Title: LD36945p (Dmel\CG16812), Drosophila melanogaster [Q9VK18]

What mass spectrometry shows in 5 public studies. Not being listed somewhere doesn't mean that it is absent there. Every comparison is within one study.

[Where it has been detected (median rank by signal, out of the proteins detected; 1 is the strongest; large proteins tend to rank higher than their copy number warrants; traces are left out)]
prepupa; no. 2000 of 6900 (1 study)
larva; no. 2900 of 5000 (1 study)

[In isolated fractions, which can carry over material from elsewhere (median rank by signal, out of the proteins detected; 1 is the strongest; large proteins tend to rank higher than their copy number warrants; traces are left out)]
embryo, nucleus; no. 700 of 3600 (1 study)

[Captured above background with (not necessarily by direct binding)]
meta-loop anchor L34_A39 DNA vs control DNA pull-down — DNA pull-downs of in vitro assembled chromatin from Drosophila melanogaster embryo extract incubated with adult head nuclear extract — 2.2-fold (n=3)
UV crosslinked vs non-crosslinked — oligo-dT polyA+ RNA pull-downs from Drosophila S2 cells — 5.7-fold (n=3)
hangover-GFP anti-GFP IP vs untagged control anti-GFP IP — nuclear extracts of Drosophila S2 cells — 3-fold (n=3)